**Ccnk (Cyclin-K), Rattus norvegicus**

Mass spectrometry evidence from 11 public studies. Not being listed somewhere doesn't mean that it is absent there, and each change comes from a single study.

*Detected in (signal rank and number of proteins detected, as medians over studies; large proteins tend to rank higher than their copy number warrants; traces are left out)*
- INS-1E cells  #2800 of 10000 (1 study)
- NR8383 cells  #2700 of 6000 (1 study)
- R28 cells  #2600 of 4200 (1 study)
- heart primordium  #3700 of 7200 (1 study)
- neurointermediate lobe of pituitary  #4100 of 7800 (1 study)
- INS-1 cells  #3500 of 5000 (1 study)
- primitive heart tube  #4300 of 7100 (1 study)
- kidney  #4600 of 7600 (2 studies, 4500 to 4800)
- cultured neuronal cells  #4300 of 6300 (1 study)

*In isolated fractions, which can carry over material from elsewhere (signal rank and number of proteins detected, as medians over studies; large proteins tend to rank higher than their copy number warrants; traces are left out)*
- INS-1E cells, membranes  #1500 of 9300 (1 study)
- INS-1E cells, nucleus  #2100 of 9300 (1 study)

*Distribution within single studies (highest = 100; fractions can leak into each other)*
- fractions of INS-1E cells: membranes 100, nucleus 78, whole 48, cytoplasm 8

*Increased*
- bile acid diet (1% w/w, 10 days) vs control diet, in colonic epithelial cells isolated from male Wistar Munich rats: 1.4x (n=5)

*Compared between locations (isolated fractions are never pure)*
- cytoplasm vs total lysate, in Rattus norvegicus INS-1E cells: 7.4x lower (n=3)
- membrane fraction vs total lysate, in Rattus norvegicus INS-1E cells: 1.7x higher (n=3)
- nucleus vs total lysate, in Rattus norvegicus INS-1E cells: 1.6x higher (n=3)

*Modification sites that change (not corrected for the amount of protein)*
- S332 and/or S336 phosphorylation (A1L1L5): hyperosmotic stress vs untreated, in differentiated rat L6 myotubes: 2.3x lower (n=3)